== LACTB, Lactamase beta in Equus caballus [A0A5F5PL31] ==

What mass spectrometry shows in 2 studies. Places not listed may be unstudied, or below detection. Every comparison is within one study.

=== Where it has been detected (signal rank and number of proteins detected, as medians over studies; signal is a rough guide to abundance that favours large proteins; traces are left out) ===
• left ventricle; no. 1300 of 2700 (1 study)
• common digital extensor tendon; no. 2000 of 3800 (1 study)
• superficial digital flexor tendon; no. 2300 of 4600 (1 study)
• right atrium; no. 1800 of 3000 (1 study)
• left atrium; no. 1900 of 3100 (1 study)
• deep digital flexor tendon; no. 2300 of 3900 (1 study)